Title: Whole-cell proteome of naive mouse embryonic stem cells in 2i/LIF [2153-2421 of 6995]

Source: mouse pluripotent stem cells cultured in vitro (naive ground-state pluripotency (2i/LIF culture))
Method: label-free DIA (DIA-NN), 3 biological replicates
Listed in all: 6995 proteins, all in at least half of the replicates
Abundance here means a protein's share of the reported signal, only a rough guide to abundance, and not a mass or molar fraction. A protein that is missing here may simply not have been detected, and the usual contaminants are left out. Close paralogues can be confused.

rank,symbol,name,abundance (ppm)
2153,Gle1,mRNA export factor GLE1,48
2154,Acsl3,Fatty acid CoA ligase Acsl3,48
2155,Aco1,Cytoplasmic aconitate hydratase,48
2156,Map4k4,Mitogen-activated protein kinase kinase kinase kinase 4,48
2157,Cxadr,Coxsackievirus and adenovirus receptor homolog,48
2158,Yju2,Splicing factor YJU2,48
2159,Acyp1,Acylphosphatase-1,48
2160,Tma16,Translation machinery-associated protein 16,48
2161,Ptbp3,Polypyrimidine tract-binding protein 3,48
2162,Mtf2,Metal-response element-binding transcription factor 2,48
2163,Sympk,Symplekin,48
2164,Rbbp9,Serine hydrolase RBBP9,48
2165,Ndufv2,"NADH dehydrogenase [ubiquinone] flavoprotein 2, mitochondrial",48
2166,Gm55359,"Predicted gene, 55359",48
2167,Pycr1,"Pyrroline-5-carboxylate reductase 1, mitochondrial",48
2168,Acsl1,Long-chain-fatty-acid--CoA ligase 1,48
2169,Rexo2,"Oligoribonuclease, mitochondrial",48
2170,Rab23,Ras-related protein Rab-23,48
2171,Cnpy3,Protein canopy homolog 3,48
2172,Med17,Mediator of RNA polymerase II transcription subunit 17,48
2173,Dffa,DNA fragmentation factor subunit alpha,47
2174,Nsd1,"Histone-lysine N-methyltransferase, H3 lysine-36 specific",47
2175,Afg3l2,Mitochondrial inner membrane m-AAA protease component AFG3L2,47
2176,Dynlt1,Dynein light chain Tctex-type 1,47
2177,Phf23,PHD finger protein 23,47
2178,Nup37,Nucleoporin Nup37,47
2179,Kti12,Protein KTI12 homolog,47
2180,Letm1,Mitochondrial proton/calcium exchanger protein,47
2181,Nr2c2ap,Nuclear receptor 2C2-associated protein,47
2182,Pkn1,Serine/threonine-protein kinase N1,47
2183,Plk1,Serine/threonine-protein kinase PLK1,47
2184,Rps6ka3,Ribosomal protein S6 kinase alpha-3,47
2185,Sdf2l1,Stromal cell-derived factor 2-like protein 1,47
2186,Stag1,Cohesin subunit SA-1,47
2187,Enox1,Ecto-NOX disulfide-thiol exchanger 1,47
2188,Gga1,ADP-ribosylation factor-binding protein GGA1,47
2189,Tsnax,Translin-associated protein X,46
2190,Rbbp5,Retinoblastoma-binding protein 5,46
2191,Bicral,BRD4-interacting chromatin-remodeling complex-associated protein-like,46
2192,Dlgap5,Disks large-associated protein 5,46
2193,Mrps31,Small ribosomal subunit protein mS31,46
2194,Incenp,Inner centromere protein,46
2195,Orc3,Origin recognition complex subunit 3,46
2196,Eef1e1,Eukaryotic translation elongation factor 1 epsilon-1,46
2197,Cisd3,"CDGSH iron-sulfur domain-containing protein 3, mitochondrial",46
2198,Kgd4,Alpha-ketoglutarate dehydrogenase component 4,46
2199,Cdk4,Cyclin-dependent kinase 4,46
2200,Dst,Dystonin,46
2201,Igbp1,Immunoglobulin-binding protein 1,46
2202,Crnkl1,Crooked neck-like protein 1,46
2203,Qrich1,Transcriptional regulator QRICH1,46
2204,Dap3,Small ribosomal subunit protein mS29,46
2205,Rpf1,Ribosome production factor 1,46
2206,Fermt2,Fermitin family homolog 2,46
2207,Hdgfl2,Hepatoma-derived growth factor-related protein 2,46
2208,Kpna6,Importin subunit alpha-7,46
2209,Msra,Mitochondrial peptide methionine sulfoxide reductase,46
2210,Mrps9,Small ribosomal subunit protein uS9m,46
2211,Metap2,Methionine aminopeptidase 2,46
2212,Nusap1,Nucleolar and spindle-associated protein 1,46
2213,Gfer,FAD-linked sulfhydryl oxidase ALR,46
2214,Mms19,MMS19 nucleotide excision repair protein homolog,46
2215,Dmap1,DNA methyltransferase 1-associated protein 1,46
2216,Fxr2,RNA-binding protein FXR2,46
2217,Eif2b1,Translation initiation factor eIF2B subunit alpha,46
2218,Ep300,Histone acetyltransferase p300,46
2219,Rad50,DNA repair protein RAD50,46
2220,Morf4l2,Mortality factor 4-like protein 2,46
2221,Mtif2,"Translation initiation factor IF-2, mitochondrial",46
2222,Epha2,Ephrin type-A receptor 2,46
2223,Eif2s3y,"Eukaryotic translation initiation factor 2 subunit 3, Y-linked",46
2224,Strbp,Spermatid perinuclear RNA-binding protein,46
2225,Pcnp,PEST proteolytic signal-containing nuclear protein,45
2226,Mpp1,55 kDa erythrocyte membrane protein,45
2227,Vps4a,Vacuolar protein sorting-associated protein 4A,45
2228,Gnb2,Guanine nucleotide-binding protein G(I)/G(S)/G(T) subunit beta-2,45
2229,Pgp,Glycerol-3-phosphate phosphatase,45
2230,Atp13a1,Endoplasmic reticulum transmembrane helix translocase,45
2231,Aqr,RNA helicase aquarius,45
2232,Pmm1,Phosphomannomutase 1,45
2233,Taf15,"TAF15 RNA polymerase II, TATA box binding protein (TBP)-associated factor",45
2234,Wdr33,pre-mRNA 3' end processing protein WDR33,45
2235,Isg20l2,Interferon-stimulated 20 kDa exonuclease-like 2,45
2236,Ahnak2,AHNAK nucleoprotein 2,45
2237,Rybp,RING1 and YY1-binding protein,45
2238,Gtf3c4,General transcription factor 3C polypeptide 4,45
2239,Kif15,Kinesin-like protein KIF15,45
2240,Psmf1,Proteasome inhibitor PI31 subunit,45
2241,Dcaf8,DDB1- and CUL4-associated factor 8,45
2242,Dync1i2,Cytoplasmic dynein 1 intermediate chain 2,45
2243,Aldh6a1,"Methylmalonate-semialdehyde/malonate-semialdehyde dehydrogenase [acylating], mitochondrial",45
2244,Ubl7,Ubiquitin-like protein 7,45
2245,Snx1,Sorting nexin-1,45
2246,Pwp1,Periodic tryptophan protein 1 homolog,45
2247,Srpra,Signal recognition particle receptor subunit alpha,45
2248,Brd2,Bromodomain-containing protein 2,45
2249,Rexo4,RNA exonuclease 4,45
2250,Nup43,Nucleoporin Nup43,45
2251,Nemf,Ribosome quality control complex subunit NEMF,45
2252,Tfcp2l1,Transcription factor CP2-like protein 1,45
2253,Asap2,"Arf-GAP with SH3 domain, ANK repeat and PH domain-containing protein 2",44
2254,Nosip,Nitric oxide synthase-interacting protein,44
2255,Mrpl13,Large ribosomal subunit protein uL13m,44
2256,Kif22,Kinesin-like protein KIF22,44
2257,Armc1,Armadillo repeat-containing protein 1,44
2258,Thoc7,THO complex subunit 7 homolog,44
2259,Dnaaf5,Dynein axonemal assembly factor 5,44
2260,Tacc2,Transforming acidic coiled-coil-containing protein 2,44
2261,Phax,Phosphorylated adapter RNA export protein,44
2262,Dcaf1,DDB1- and CUL4-associated factor 1,44
2263,Ppip5k2,Inositol hexakisphosphate and diphosphoinositol-pentakisphosphate kinase 2,44
2264,Mapk3,Mitogen-activated protein kinase 3,44
2265,Nln,"Neurolysin, mitochondrial",44
2266,Chchd5,Coiled-coil-helix-coiled-coil-helix domain-containing protein 5,44
2267,Ndrg2,Protein NDRG2,44
2268,Armc6,Armadillo repeat-containing protein 6,44
2269,Rrbp1,Ribosome-binding protein 1,44
2270,Gng2,Guanine nucleotide-binding protein G(I)/G(S)/G(O) subunit gamma-2,44
2271,Urod,Uroporphyrinogen decarboxylase,44
2272,Jarid2,Protein Jumonji,44
2273,Grsf1,G-rich sequence factor 1,44
2274,Lsm14a,Protein LSM14 homolog A,44
2275,Rab2a,Ras-related protein Rab-2A,44
2276,Ndufa12,NADH dehydrogenase [ubiquinone] 1 alpha subcomplex subunit 12,44
2277,Ythdf1,YTH domain-containing family protein 1,44
2278,Tle3,Transducin-like enhancer protein 3,44
2279,Emc1,ER membrane protein complex subunit 1,44
2280,Clint1,Clathrin interactor 1,44
2281,Edc3,Enhancer of mRNA-decapping protein 3,44
2282,Tbrg4,FAST kinase domain-containing protein 4,44
2283,Klf5,Krueppel-like factor 5,44
2284,Sirt1,NAD-dependent protein deacetylase sirtuin-1,44
2285,Sox2,Transcription factor SOX-2,44
2286,Slk,STE20-like serine/threonine-protein kinase,44
2287,Brd1,Bromodomain-containing protein 1,44
2288,Tmem263,Transmembrane protein 263,44
2289,Ncapd3,Condensin-2 complex subunit D3,44
2290,Hsbp1,Heat shock factor-binding protein 1,44
2291,Nrf1,Nuclear respiratory factor 1,44
2292,Pogz,Pogo transposable element with ZNF domain,44
2293,Exosc2,Exosome complex component RRP4,44
2294,Gfpt2,Glutamine--fructose-6-phosphate aminotransferase [isomerizing] 2,44
2295,Ppp1r2,Protein phosphatase inhibitor 2,44
2296,Rrm2,Ribonucleoside-diphosphate reductase subunit M2,44
2297,Gemin4,Gem (Nuclear organelle) associated protein 4,44
2298,H1f10,"H1 histone family, member X",44
2299,Acad9,"Complex I assembly factor ACAD9, mitochondrial",44
2300,Zfpl1,Zinc finger protein-like 1,44
2301,Mepce,7SK snRNA methylphosphate capping enzyme,44
2302,Plod1,"Procollagen-lysine,2-oxoglutarate 5-dioxygenase 1",43
2303,Trmt1,tRNA (guanine(26)-N(2))-dimethyltransferase,43
2304,Mrpl47,Large ribosomal subunit protein uL29m,43
2305,Prrc2b,Protein PRRC2B,43
2306,Cmss1,Protein CMSS1,43
2307,Cog6,Conserved oligomeric Golgi complex subunit 6,43
2308,Prpf38b,Pre-mRNA-splicing factor 38B,43
2309,Csnk1a1,Casein kinase I isoform alpha,43
2310,Txlna,Alpha-taxilin,43
2311,Mrpl9,Large ribosomal subunit protein bL9m,43
2312,Trappc8,Trafficking protein particle complex 8,43
2313,Btaf1,B-TFIID TATA-box-binding protein-associated factor 1,43
2314,Phc1,Polyhomeotic-like protein 1,43
2315,Ncaph,Condensin complex subunit 2,43
2316,Ndufb8,"NADH dehydrogenase [ubiquinone] 1 beta subcomplex subunit 8, mitochondrial",43
2317,Emb,Embigin,43
2318,Srp14,Signal recognition particle 14 kDa protein,43
2319,Igf2r,Cation-independent mannose-6-phosphate receptor,43
2320,Tarbp2,RISC-loading complex subunit TARBP2,43
2321,Trappc2l,Trafficking protein particle complex subunit 2-like protein,43
2322,Ctdspl2,CTD small phosphatase-like protein 2,43
2323,Srfbp1,Serum response factor-binding protein 1,43
2324,Bag3,BAG family molecular chaperone regulator 3,43
2325,Arid3b,AT-rich interactive domain-containing protein 3B,43
2326,Mrps7,Small ribosomal subunit protein uS7m,43
2327,Eml6,Echinoderm microtubule-associated protein-like 6,43
2328,Ctsl,Procathepsin L,43
2329,Pdcl3,Phosducin-like protein 3,43
2330,Hdac2,Histone deacetylase 2,43
2331,Tnks1bp1,182 kDa tankyrase-1-binding protein,43
2332,Riok1,Serine/threonine-protein kinase RIO1,43
2333,Fblim1,Filamin-binding LIM protein 1,43
2334,Washc2,WASH complex subunit 2,43
2335,Mrps34,Small ribosomal subunit protein mS34,43
2336,Dctd,Deoxycytidylate deaminase,43
2337,Ptrhd1,Putative peptidyl-tRNA hydrolase PTRHD1,43
2338,Armc10,Armadillo repeat-containing protein 10,43
2339,Snx6,Sorting nexin-6,43
2340,Marcks,Myristoylated alanine-rich C-kinase substrate,42
2341,Haus7,HAUS augmin-like complex subunit 7,42
2342,Gnl3l,Guanine nucleotide-binding protein-like 3-like protein,42
2343,Nr0b1,Nuclear receptor subfamily 0 group B member 1,42
2344,Ntan1,Protein N-terminal asparagine amidohydrolase,42
2345,Hirip3,HIRA-interacting protein 3,42
2346,Atrx,Transcriptional regulator ATRX,42
2347,Dppa2,Developmental pluripotency-associated protein 2,42
2348,Fat1,FAT atypical cadherin 1,42
2349,Tia1,Cytotoxic granule associated RNA binding protein TIA1,42
2350,Tpp1,Tripeptidyl-peptidase 1,42
2351,Brca1,Breast cancer type 1 susceptibility protein homolog,42
2352,Cpox,"Oxygen-dependent coproporphyrinogen-III oxidase, mitochondrial",42
2353,Snf8,Vacuolar-sorting protein SNF8,42
2354,Fnta,Protein farnesyltransferase/geranylgeranyltransferase type-1 subunit alpha,42
2355,Leo1,RNA polymerase-associated protein LEO1,42
2356,Sec63,Translocation protein SEC63 homolog,42
2357,Ssr4,Translocon-associated protein subunit delta,42
2358,Ide,Insulin-degrading enzyme,42
2359,Jade1,Protein Jade-1,42
2360,Hdhd5,Haloacid dehalogenase-like hydrolase domain-containing 5,42
2361,Ergic1,Endoplasmic reticulum-Golgi intermediate compartment protein 1,42
2362,S100a13,Protein S100-A13,42
2363,Rnf114,E3 ubiquitin-protein ligase RNF114,42
2364,Itsn2,Intersectin-2,42
2365,Acadl,"Long-chain specific acyl-CoA dehydrogenase, mitochondrial",42
2366,Eaf1,ELL-associated factor 1,42
2367,Syf2,Pre-mRNA-splicing factor SYF2,42
2368,Nmd3,60S ribosomal export protein NMD3,42
2369,Exosc6,Exosome complex component MTR3,42
2370,Zfand1,AN1-type zinc finger protein 1,42
2371,Pmpca,Mitochondrial-processing peptidase subunit alpha,42
2372,Pdxk,Pyridoxal kinase,42
2373,Mrps33,Small ribosomal subunit protein mS33,42
2374,Isy1,Pre-mRNA-splicing factor ISY1 homolog,42
2375,Pih1d1,PIH1 domain-containing protein 1,42
2376,Thumpd3,tRNA (guanine(6)-N(2))-methyltransferase THUMP3,42
2377,Sdf2,Stromal cell-derived factor 2,42
2378,Zfp57,Zinc finger protein 57,42
2379,Mocs1,Molybdenum cofactor biosynthesis protein 1,42
2380,Nelfb,Negative elongation factor B,42
2381,Mta1,Metastasis-associated protein MTA1,42
2382,Ufsp2,Ufm1-specific protease 2,42
2383,Rpusd2,Pseudouridylate synthase RPUSD2,42
2384,Ube2v1,Ubiquitin-conjugating enzyme E2 variant 1,42
2385,Cope,Coatomer subunit epsilon,42
2386,Tstd3,Thiosulfate sulfurtransferase/rhodanese-like domain-containing protein 3,42
2387,Srprb,Signal recognition particle receptor subunit beta,41
2388,Bckdhb,"2-oxoisovalerate dehydrogenase subunit beta, mitochondrial",41
2389,Fyttd1,UAP56-interacting factor,41
2390,Asrgl1,Isoaspartyl peptidase/L-asparaginase,41
2391,Cdk7,Cyclin-dependent kinase 7,41
2392,Znf280c,Zinc finger protein 280C,41
2393,Rab35,Ras-related protein Rab-35,41
2394,Mettl3,N(6)-adenosine-methyltransferase catalytic subunit METTL3,41
2395,Ndufb10,NADH dehydrogenase [ubiquinone] 1 beta subcomplex subunit 10,41
2396,Trip13,Pachytene checkpoint protein 2 homolog,41
2397,Rnf20,E3 ubiquitin-protein ligase BRE1A,41
2398,Gjb3,Gap junction beta-3 protein,41
2399,Pias2,E3 SUMO-protein ligase PIAS2,41
2400,Pbk,Lymphokine-activated killer T-cell-originated protein kinase,41
2401,Ints6,Integrator complex subunit 6,41
2402,Otud6b,Deubiquitinase OTUD6B,41
2403,Cd2bp2,CD2 antigen cytoplasmic tail-binding protein 2,41
2404,Phf3,PHD finger protein 3,41
2405,Appl1,DCC-interacting protein 13-alpha,41
2406,Prc1,Protein regulator of cytokinesis 1,41
2407,Shcbp1,SHC SH2 domain-binding protein 1,41
2408,Afg3l1,Mitochondrial inner membrane m-AAA protease component AFG3L1,41
2409,Bcl7b,B-cell CLL/lymphoma 7 protein family member B,41
2410,Gmnn,Geminin,41
2411,Commd6,COMM domain-containing protein 6,41
2412,Itsn1,Intersectin-1,41
2413,Tm9sf2,Transmembrane 9 superfamily member 2,41
2414,Timm23,Mitochondrial import inner membrane translocase subunit Tim23,40
2415,Rbms2,"RNA-binding motif, single-stranded-interacting protein 2",40
2416,Larp4b,La-related protein 4B,40
2417,Ufl1,E3 UFM1-protein ligase 1,40
2418,Emc7,Endoplasmic reticulum membrane protein complex subunit 7,40
2419,Pole4,DNA polymerase epsilon subunit 4,40
2420,Urb1,Nucleolar pre-ribosomal-associated protein 1,40
2421,Ssu72,RNA polymerase II subunit A C-terminal domain phosphatase SSU72,40